# Escherichia coli proteins captured by His-tag-immobilized DXP synthase from MG1655 lysate

DXP synthase (DXPS, encoded by dxs) is a thiamine diphosphate-dependent enzyme that joins pyruvate and D-glyceraldehyde 3-phosphate into 1-deoxy-D-xylulose 5-phosphate. This is the first step of the MEP pathway to isoprenoids, and the product also feeds thiamine and pyridoxal phosphate synthesis. Here, His-tagged E. coli DXPS was immobilized on beads and incubated with lysate from E. coli MG1655. Bound proteins were compared with those from beads carrying no DXPS, to find proteins that may associate with the enzyme.

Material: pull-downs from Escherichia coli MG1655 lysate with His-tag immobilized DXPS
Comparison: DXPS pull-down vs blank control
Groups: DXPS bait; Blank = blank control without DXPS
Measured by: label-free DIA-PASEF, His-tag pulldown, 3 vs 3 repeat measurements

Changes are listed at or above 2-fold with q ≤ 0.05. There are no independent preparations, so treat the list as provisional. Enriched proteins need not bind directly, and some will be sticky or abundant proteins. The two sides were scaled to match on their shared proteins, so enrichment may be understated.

Of 1801 proteins tested, 54 were enriched.

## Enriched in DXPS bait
{"symbol": "dxs", "protein": "1-deoxy-D-xylulose-5-phosphate synthase", "fold": "140-fold", "consistent replicates": "3/3"}
{"symbol": "adhP", "protein": "Alcohol dehydrogenase, propanol-preferring", "fold": "58-fold", "consistent replicates": "3/3"}
{"symbol": "astC", "protein": "Succinylornithine transaminase", "fold": "28-fold", "consistent replicates": "3/3"}
{"symbol": "fadA", "protein": "3-ketoacyl-CoA thiolase FadA", "fold": "28-fold", "consistent replicates": "3/3"}
{"symbol": "cra", "protein": "Catabolite repressor/activator", "fold": "22-fold", "consistent replicates": "3/3"}
{"symbol": "yfgJ", "protein": "Uncharacterized protein YfgJ", "fold": "12-fold", "consistent replicates": "3/3"}
{"symbol": "xerD", "protein": "Tyrosine recombinase XerD", "fold": "8.6-fold", "consistent replicates": "3/3"}
{"symbol": "rhlE", "protein": "ATP-dependent RNA helicase RhlE", "fold": "6.8-fold", "consistent replicates": "3/3"}
{"symbol": "cysC", "protein": "Adenylyl-sulfate kinase", "fold": "6.3-fold", "consistent replicates": "3/3"}
{"symbol": "gntK", "protein": "Thermoresistant gluconokinase", "fold": "6-fold", "consistent replicates": "3/3"}
{"symbol": "alaC", "protein": "Glutamate-pyruvate aminotransferase AlaC", "fold": "5.9-fold", "consistent replicates": "3/3"}
{"symbol": "rnm", "protein": "5'-3' exoribonuclease Rnm", "fold": "5.8-fold", "consistent replicates": "3/3"}
{"symbol": "iclR", "protein": "Transcriptional repressor IclR", "fold": "4.6-fold", "consistent replicates": "3/3"}
{"symbol": "mutL", "protein": "DNA mismatch repair protein MutL", "fold": "4.3-fold", "consistent replicates": "3/3"}
{"symbol": "pspE", "protein": "Thiosulfate sulfurtransferase PspE", "fold": "4-fold", "consistent replicates": "3/3"}
{"symbol": "hemX", "protein": "Protein HemX", "fold": "3.5-fold", "consistent replicates": "3/3"}
{"symbol": "fadH", "protein": "2,4-dienoyl-CoA reductase [(2E)-enoyl-CoA-producing]", "fold": "3.4-fold", "consistent replicates": "3/3"}
{"symbol": "dcm", "protein": "DNA-cytosine methyltransferase", "fold": "3.4-fold", "consistent replicates": "3/3"}
{"symbol": "nlpI", "protein": "Lipoprotein NlpI", "fold": "3.4-fold", "consistent replicates": "3/3"}
{"symbol": "cynR", "protein": "HTH-type transcriptional regulator CynR", "fold": "3.3-fold", "consistent replicates": "3/3"}
{"symbol": "yeiE", "protein": "Uncharacterized HTH-type transcriptional regulator YeiE", "fold": "3.3-fold", "consistent replicates": "3/3"}
{"symbol": "thiD", "protein": "Hydroxymethylpyrimidine/phosphomethylpyrimidine kinase", "fold": "3.2-fold", "consistent replicates": "3/3"}
{"symbol": "ribB", "protein": "3,4-dihydroxy-2-butanone 4-phosphate synthase", "fold": "3.2-fold", "consistent replicates": "3/3"}
{"symbol": "fabZ", "protein": "3-hydroxyacyl-[acyl-carrier-protein] dehydratase FabZ", "fold": "3-fold", "consistent replicates": "3/3"}
{"symbol": "exuR", "protein": "Exu regulon transcriptional regulator", "fold": "2.9-fold", "consistent replicates": "3/3"}
{"symbol": "gluQ", "protein": "Glutamyl-Q tRNA(Asp) synthetase", "fold": "2.7-fold", "consistent replicates": "3/3"}
{"symbol": "yhbW", "protein": "Luciferase-like monooxygenase", "fold": "2.6-fold", "consistent replicates": "3/3"}
{"symbol": "tdh", "protein": "L-threonine 3-dehydrogenase", "fold": "2.6-fold", "consistent replicates": "3/3"}
{"symbol": "spoT", "protein": "Bifunctional (p)ppGpp synthase/hydrolase SpoT", "fold": "2.5-fold", "consistent replicates": "3/3"}
{"symbol": "rpiB", "protein": "Ribose-5-phosphate isomerase B", "fold": "2.5-fold", "consistent replicates": "3/3"}
{"symbol": "uxaA", "protein": "Altronate dehydratase", "fold": "2.4-fold", "consistent replicates": "2/2"}
{"symbol": "hdfR", "protein": "HTH-type transcriptional regulator HdfR", "fold": "2.4-fold", "consistent replicates": "3/3"}
{"symbol": "yceB", "protein": "Uncharacterized lipoprotein YceB", "fold": "2.2-fold", "consistent replicates": "3/3"}
{"symbol": "matP", "protein": "Macrodomain Ter protein", "fold": "2.2-fold", "consistent replicates": "3/3"}
{"symbol": "basR", "protein": "Transcriptional regulatory protein BasR", "fold": "2.2-fold", "consistent replicates": "3/3"}
{"symbol": "rlmA", "protein": "23S rRNA (guanine(745)-N(1))-methyltransferase", "fold": "2.2-fold", "consistent replicates": "3/3"}
{"symbol": "fadR", "protein": "Fatty acid metabolism regulator protein", "fold": "2.2-fold", "consistent replicates": "3/3"}
{"symbol": "glnD", "protein": "Bifunctional uridylyltransferase/uridylyl-removing enzyme", "fold": "2.2-fold", "consistent replicates": "3/3"}
{"symbol": "tauD", "protein": "Alpha-ketoglutarate-dependent taurine dioxygenase", "fold": "2.1-fold", "consistent replicates": "3/3"}
{"symbol": "gatD", "protein": "Galactitol 1-phosphate 5-dehydrogenase", "fold": "2-fold", "consistent replicates": "3/3"}

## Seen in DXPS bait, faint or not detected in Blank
{"gene": "ftsA", "protein name": "Cell division protein FtsA", "replicates detected": "3/3"}
{"gene": "astA", "protein name": "Arginine N-succinyltransferase", "replicates detected": "3/3"}
{"gene": "nanS", "protein name": "Probable 9-O-acetyl-N-acetylneuraminic acid deacetylase", "replicates detected": "3/3"}
{"gene": "trhO", "protein name": "tRNA uridine(34) hydroxylase", "replicates detected": "3/3"}
{"gene": "lacA", "protein name": "Galactoside O-acetyltransferase", "replicates detected": "3/3"}
{"gene": "dgcM", "protein name": "Diguanylate cyclase DgcM", "replicates detected": "3/3"}
{"gene": "yciW", "protein name": "Uncharacterized protein YciW", "replicates detected": "3/3"}
{"gene": "rph", "protein name": "Truncated inactive ribonuclease PH", "replicates detected": "3/3"}
{"gene": "dsdC", "protein name": "HTH-type transcriptional regulator DsdC", "replicates detected": "3/3"}
{"gene": "exoX", "protein name": "Exodeoxyribonuclease 10", "replicates detected": "3/3"}
{"gene": "helD", "protein name": "DNA helicase IV", "replicates detected": "3/3"}
{"gene": "bcsE", "protein name": "Cyclic di-GMP binding protein BcsE", "replicates detected": "3/3"}
{"gene": "fucR", "protein name": "L-fucose operon activator", "replicates detected": "3/3"}
{"gene": "ppsR", "protein name": "Phosphoenolpyruvate synthase regulatory protein", "replicates detected": "3/3"}

Besides the bait itself, several transcriptional regulators are enriched, including Cra, IclR, CynR, ExuR and the fucose activator FucR, together with the fatty-acid degradation enzymes FadA and FadH. ThiD and RibB, from the thiamine and riboflavin pathways, are also co-enriched. Lysate pull-downs cannot tell direct partners from proteins bound indirectly through complexes or nucleic acid. The three replicates per group are technical repeats, not independent cultures, so the statistics do not capture biological variation.